Leishmania donovani LDBPK_292570 60S ribosomal protein L13, putative [E9BL54]

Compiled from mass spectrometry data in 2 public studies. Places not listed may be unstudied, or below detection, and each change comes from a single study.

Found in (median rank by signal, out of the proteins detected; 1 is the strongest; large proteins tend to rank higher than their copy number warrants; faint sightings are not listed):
axenic amastigotes — rank 320 of 2500 (1 study)
cultured cells — rank 670 of 5800 (2 studies, 31 to 1300)

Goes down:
24 h putrescine starvation vs putrescine-supplemented 0 h, in Leishmania donovani ornithine decarboxylase deletion (del-odc) promastigotes: 1.5-fold (n=3)
48 h putrescine starvation vs putrescine-supplemented 0 h, in Leishmania donovani ornithine decarboxylase deletion (del-odc) promastigotes: 2.5-fold (n=3)
48 h spermidine starvation vs spermidine-supplemented 0 h, in Leishmania donovani spermidine synthase deletion (del-spdsyn) promastigotes: 1.4-fold (n=3)